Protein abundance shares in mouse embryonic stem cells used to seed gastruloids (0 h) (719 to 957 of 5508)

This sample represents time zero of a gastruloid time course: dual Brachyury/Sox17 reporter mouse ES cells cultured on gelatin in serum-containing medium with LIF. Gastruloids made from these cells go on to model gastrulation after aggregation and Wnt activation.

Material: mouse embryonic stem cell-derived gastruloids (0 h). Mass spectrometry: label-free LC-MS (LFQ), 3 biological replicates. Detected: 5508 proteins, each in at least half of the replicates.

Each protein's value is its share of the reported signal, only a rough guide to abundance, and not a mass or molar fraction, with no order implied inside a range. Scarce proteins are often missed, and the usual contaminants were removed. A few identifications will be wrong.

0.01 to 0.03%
symbol,protein
2900026A02Rik,RIKEN cDNA 2900026A02 gene
Acin1,Acin1 protein
Adk,Adenosine kinase
Afdn,Afadin
Afg2a,ATPase family gene 2 protein homolog A
Ahctf1,Protein ELYS
Aimp2,Aminoacyl tRNA synthase complex-interacting multifunctional protein 2
Akr1a1,Aldo-keto reductase family 1 member A1
Aldh7a1,Alpha-aminoadipic semialdehyde dehydrogenase
Anxa2,Annexin A2
Anxa7,Annexin A7
Ap1b1,AP-1 complex subunit beta-1
Ap2a2,AP-2 complex subunit alpha-2
Aprt,Adenine phosphoribosyltransferase
Arpc2,Actin-related protein 2/3 complex subunit 2
Arpc4,Actin-related protein 2/3 complex subunit 4
Atad3a,ATPase family AAA domain-containing protein 3A
Atp6v1b2,"V-type proton ATPase subunit B, brain isoform"
Bag6,Large proline-rich protein BAG6
Bcat1,"Branched-chain-amino-acid aminotransferase, cytosolic"
Bclaf1,Bcl-2-associated transcription factor 1
Bzw2,eIF5-mimic protein 1
Cald1,Caldesmon 1
Cars1,"Cysteine--tRNA ligase, cytoplasmic"
Cat,Catalase
Cbr1,Carbonyl reductase [NADPH] 1
Cbr3,Carbonyl reductase [NADPH] 3
Cbx5,Chromobox protein homolog 5
Cdc5l,Cell division cycle 5-like protein
Cfdp1,Craniofacial development protein 1
Ciapin1,Anamorsin
Ckap4,Cytoskeleton-associated protein 4
Clic1,Chloride intracellular channel protein 1
Clic4,Chloride intracellular channel protein 4
Cluh,Clustered mitochondria protein homolog
Cops2,COP9 signalosome complex subunit 2
Cops3,COP9 signalosome complex subunit 3
Cox5a,"Cytochrome c oxidase subunit 5A, mitochondrial"
Cox6c,Cytochrome c oxidase subunit 6C
Csnk2b,Casein kinase II subunit beta
Csrp1,Cysteine and glycine-rich protein 1
Cycs,"Cytochrome c, somatic"
Dazap1,DAZ-associated protein 1
Dbi,Acyl-CoA-binding protein
Ddost,Dolichyl-diphosphooligosaccharide--protein glycosyltransferase 48 kDa subunit
Ddx23,Probable ATP-dependent RNA helicase DDX23
Ddx27,Probable ATP-dependent RNA helicase DDX27
Ddx39a,ATP-dependent RNA helicase DDX39A
Ddx6,Probable ATP-dependent RNA helicase DDX6
Dek,Protein DEK
Dhx30,ATP-dependent RNA helicase DHX30
Dlat,"Dihydrolipoyllysine-residue acetyltransferase component of pyruvate dehydrogenase complex, mitochondrial"
Dld,"Dihydrolipoyl dehydrogenase, mitochondrial"
Dnajc2,DnaJ homolog subfamily C member 2
Dnajc8,DnaJ homolog subfamily C member 8
Dnmt3a,DNA (cytosine-5)-methyltransferase 3A
Dnmt3l,DNA (cytosine-5)-methyltransferase 3-like
Dnpep,Aspartyl aminopeptidase
Dpysl2,Dihydropyrimidinase-related protein 2
Drg1,Developmentally-regulated GTP-binding protein 1
Dut,Deoxyuridine 5'-triphosphate nucleotidohydrolase
Dync1li1,Cytoplasmic dynein 1 light intermediate chain 1
Ebna1bp2,Probable rRNA-processing protein EBP2
Ecpas,Proteasome adapter and scaffold protein ECM29
Edc4,Enhancer of mRNA-decapping protein 4
Eif1,Eukaryotic translation initiation factor 1
Eif5,Eukaryotic translation initiation factor 5
Elac2,Zinc phosphodiesterase ELAC protein 2
Elp2,Elongator complex protein 2
Elp3,Elongator complex protein 3
Enah,Protein enabled homolog
Epb41l2,Band 4.1-like protein 2
Eral1,"GTPase Era, mitochondrial"
Etfb,Electron transfer flavoprotein subunit beta
Fabp5,Fatty acid-binding protein 5
Fau,Ubiquitin-like FUBI-ribosomal protein eS30 fusion protein
Fermt2,Fermitin family homolog 2
Fkbp1a,Peptidyl-prolyl cis-trans isomerase FKBP1A
Ftl1,Ferritin light chain 1
Fubp3,Far upstream element (FUSE) binding protein 3
Galk1,Galactokinase
Gbp2,Guanylate-binding protein 2
Get3,ATPase GET3
Glg1,Golgi apparatus protein 1
Glod4,Glyoxalase domain-containing protein 4
Gnai2,Guanine nucleotide-binding protein G(i) subunit alpha-2
Gnb1,Guanine nucleotide-binding protein G(I)/G(S)/G(T) subunit beta-1
Gpd2,"Glycerol-3-phosphate dehydrogenase, mitochondrial"
Gps1,COP9 signalosome complex subunit 1
Gstp1,Glutathione S-transferase P 1
H1-2,Histone H1.2
H2ac20/Hist2h2aa1,Histone H2A type 2-C
Hars1,"Histidine--tRNA ligase, cytoplasmic"
Hdac6,Protein deacetylase HDAC6
Hmga1,High mobility group protein HMG-I/HMG-Y
Hnrnpll,Heterogeneous nuclear ribonucleoprotein L-like
Hnrnpul2,Heterogeneous nuclear ribonucleoprotein U-like protein 2
Hsd17b10,3-hydroxyacyl-CoA dehydrogenase type-2
Hspa14,Heat shock 70 kDa protein 14
Ide,Insulin-degrading enzyme
Idh2,"Isocitrate dehydrogenase [NADP], mitochondrial"
Idh3b,Isocitrate dehydrogenase
Igf2bp3,Insulin-like growth factor 2 mRNA-binding protein 3
Impa1,Inositol monophosphatase 1
Ipo9,Importin-9
Jpt2,Jupiter microtubule associated homolog 2
Kif11,Kinesin-like protein KIF11
Kpna3,Importin subunit alpha-4
Larp4,La-related protein 4
Las1l,Ribosomal biogenesis protein LAS1L
Lgals1,Galectin-1
Lima1,LIM domain and actin-binding protein 1
Lmnb2,Lamin-B2
Lrrc47,Leucine-rich repeat-containing protein 47
Lta4h,Leukotriene A-4 hydrolase
Map1b,Microtubule-associated protein 1B
Map2k1,Dual specificity mitogen-activated protein kinase kinase 1
Mat2b,Methionine adenosyltransferase 2 subunit beta
Mrto4,mRNA turnover protein 4 homolog
Mta1,Metastasis-associated protein MTA1 isoform 6
Mtrex,Exosome RNA helicase MTR4
Myg1,MYG1 exonuclease
Myl6,Myl6 protein
Myo1c,Unconventional myosin-Ic
Nampt,Nicotinamide phosphoribosyltransferase
Napa,Alpha-soluble NSF attachment protein
Ndufs1,"NADH-ubiquinone oxidoreductase 75 kDa subunit, mitochondrial"
Nherf1,Na(+)/H(+) exchange regulatory cofactor NHE-RF1
Npm3,Nucleoplasmin-3
Nrdc,Nardilysin
Nup107,Nuclear pore complex protein Nup107
Nup160,Nuclear pore complex protein Nup160
Nup214,Nuclear pore complex protein Nup214
Nup50,Nuclear pore complex protein Nup50
Nvl,Nuclear valosin-containing protein-like
Ogt,UDP-N-acetylglucosamine--peptide N-acetylglucosaminyltransferase 110 kDa subunit
Otub1,Ubiquitin thioesterase OTUB1
Pafah1b1,Platelet-activating factor acetylhydrolase IB subunit beta
Pak2,Serine/threonine-protein kinase PAK 2
Pdlim1,PDZ and LIM domain protein 1
Peg10,Retrotransposon-derived protein PEG10
Pfdn2,Prefoldin subunit 2
Pml,Protein PML
Pnn,Pinin
Pnpt1,"Polyribonucleotide nucleotidyltransferase 1, mitochondrial"
Pold1,DNA polymerase delta catalytic subunit
Polr2e,"DNA-directed RNA polymerases I, II, and III subunit RPABC1"
Ppm1g,Protein phosphatase 1G
Ppp1r12a,Protein phosphatase 1 regulatory subunit 12A
Ppp1r7,Protein phosphatase 1 regulatory subunit 7
Ppp2r1b,Serine/threonine-protein phosphatase 2A 65 kDa regulatory subunit A beta isoform
Ppp2r2a,Serine/threonine-protein phosphatase 2A 55 kDa regulatory subunit B alpha isoform
Prkcsh,Glucosidase 2 subunit beta
Prpsap2,Phosphoribosyl pyrophosphate synthase-associated protein 2
Psmd5,26S proteasome non-ATPase regulatory subunit 5
Psme4,Proteasome activator complex subunit 4
Pum3,Pumilio homolog 3
Pycr2,Pyrroline-5-carboxylate reductase 2
Rab3ip,Rab-3A-interacting protein
Rad23b,UV excision repair protein RAD23 homolog B
Rap1b,Ras-related protein Rap-1b
Rbm25,RNA-binding protein 25
Rbm28,RNA-binding protein 28
Rbm3,RNA-binding protein 3
Rbm39,RNA-binding protein 39
Rcc1,Regulator of chromosome condensation
Rfc2,Replication factor C subunit 2
Rfc5,Replication factor C subunit 5
Rpl29,Large ribosomal subunit protein eL29
Rps29,Small ribosomal subunit protein uS14
Rrm2,Ribonucleoside-diphosphate reductase subunit M2
Rrp1b,Ribosomal RNA processing protein 1 homolog B
Rrp9,U3 small nucleolar RNA-interacting protein 2
Safb,Scaffold attachment factor B1
Sars1,"Serine--tRNA ligase, cytoplasmic"
Sec23b,Protein transport protein Sec23B
Sec61a1,Protein transport protein Sec61 subunit alpha isoform 1
Septin2,Septin-2
Septin9,Septin-9
Serpinh1,Serpin H1
Sin3a,Paired amphipathic helix protein Sin3a
Slc2a3,"Solute carrier family 2, facilitated glucose transporter member 3"
Slc3a2,Amino acid transporter heavy chain SLC3A2
Smchd1,Structural maintenance of chromosomes flexible hinge domain-containing protein 1
Smu1,WD40 repeat-containing protein SMU1
Snrnp40,U5 small nuclear ribonucleoprotein 40 kDa protein
Snrpa,U1 small nuclear ribonucleoprotein A
Snrpa1,U2 small nuclear ribonucleoprotein A'
Snrpb/Snrpn,Small nuclear ribonucleoprotein-associated protein B
Snw1,SNW domain-containing protein 1
Snx2,Sorting nexin-2
Spr,Sepiapterin reductase
Srp68,Signal recognition particle subunit SRP68
Srpk1,SRSF protein kinase 1
Stmn1,Stathmin
Stoml2,"Stomatin-like protein 2, mitochondrial"
Sub1,Activated RNA polymerase II transcriptional coactivator p15
Supt6h,Transcription elongation factor SPT6
Tbcb,Tubulin-folding cofactor B
Tbcd,Tubulin-specific chaperone D
Tbl3,Transducin beta-like protein 3
Tcerg1,Transcription elongation regulator 1
Tex10,Testis-expressed protein 10
Tmpo,"Lamina-associated polypeptide 2, isoforms alpha/zeta"
Tnpo3,Transportin-3
Tpm4,Tropomyosin alpha-4 chain
Tra2b,Transformer-2 protein homolog beta
Trim25,E3 ubiquitin/ISG15 ligase TRIM25
Trip12,E3 ubiquitin-protein ligase TRIP12
Tsr1,Pre-rRNA-processing protein TSR1 homolog
Ttll12,Tubulin--tyrosine ligase-like protein 12
Tuba1c,Tubulin alpha-1C chain
Tubb2b,Tubulin beta-2B chain
Tut7,Terminal uridylyltransferase 7
Txnl1,Thioredoxin-like protein 1
U2af2,Splicing factor U2AF 65 kDa subunit
Uba6,Ubiquitin-like modifier-activating enzyme 6
Ubap2l,Ubiquitin-associated protein 2-like
Ube2d3,Ubiquitin-conjugating enzyme E2 D3
Ube2k,Ubiquitin-conjugating enzyme E2 K
Ube2v2,Ubiquitin-conjugating enzyme E2 variant 2
Ube4b,Ubiquitin conjugation factor E4 B
Ubr5,E3 ubiquitin-protein ligase UBR5
Ubtf,Nucleolar transcription factor 1
Uchl5,Ubiquitin carboxyl-terminal hydrolase isozyme L5
Uggt1,UDP-glucose:glycoprotein glucosyltransferase 1
Usp14,Ubiquitin carboxyl-terminal hydrolase 14
Utp14a,U3 small nucleolar RNA-associated protein 14 homolog A
Vat1,Synaptic vesicle membrane protein VAT-1 homolog
Vbp1,Prefoldin subunit 3
Vdac3,Non-selective voltage-gated ion channel VDAC3
Wars1,"Tryptophan--tRNA ligase, cytoplasmic"
Wdr12,Ribosome biogenesis protein WDR12
Wdr18,WD repeat-containing protein 18
Wdr36,WD repeat domain 36
Wdr43,WD repeat-containing protein 43
Wdr77,Methylosome protein WDR77
Xpo7,Exportin-7
Xrcc5,X-ray repair cross-complementing protein 5